**VPS35A – Vacuolar protein sorting-associated protein 35A in Arabidopsis thaliana**

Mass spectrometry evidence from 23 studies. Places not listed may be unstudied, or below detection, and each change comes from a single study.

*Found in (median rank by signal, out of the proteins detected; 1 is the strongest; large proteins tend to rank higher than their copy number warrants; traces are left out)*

seed [rank 1200 of 7800 (1 study)]
leaf epidermis (Arabidopsis thaliana with Fusarium graminearum) [rank 1000 of 3600 (1 study)]
root [rank 1600 of 5700 (6 studies, 850 to 2300)]
leaf epidermis [rank 1400 of 3700 (1 study)]
shoot [rank 2200 of 6100 (2 studies, 1500 to 3000)]
dry seed [rank 1500 of 2800 (1 study)]
cell suspension culture [rank 2300 of 4800 (1 study)]
seedling [rank 3000 of 5700 (6 studies, 1500 to 4700)]
whole plant [rank 3000 of 4800 (4 studies, 2400 to 5500)]

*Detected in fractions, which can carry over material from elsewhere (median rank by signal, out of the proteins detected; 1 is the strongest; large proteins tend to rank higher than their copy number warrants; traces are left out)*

cultured cells, clathrin-coated vesicles [rank 560 of 3400 (1 study)]
seed, monosomes [rank 1600 of 6300 (1 study)]
seed, polysomes [rank 1600 of 6400 (1 study)]

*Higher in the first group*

pNHP1 line vs wild type — leaves of 28-day-old Arabidopsis thaliana plants — 4.6-fold (n=3)
pNHP2 line vs wild type — leaves of 28-day-old Arabidopsis thaliana plants — 5.8-fold (n=3)
Cvi-0 vs Col-0, imbibed seeds, polysomal fraction — seeds of Arabidopsis thaliana accession Cvi-0 vs seeds of Arabidopsis thaliana accession Col-0 — 2.9-fold (n=3)

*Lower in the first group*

72 h white light vs 0 h (etiolated) — whole seedlings of Arabidopsis thaliana Col-0 grown 3 days in the dark — 3-fold (n=3)
96 h white light vs 0 h (etiolated) — whole seedlings of Arabidopsis thaliana Col-0 grown 3 days in the dark — 1.9-fold (n=3)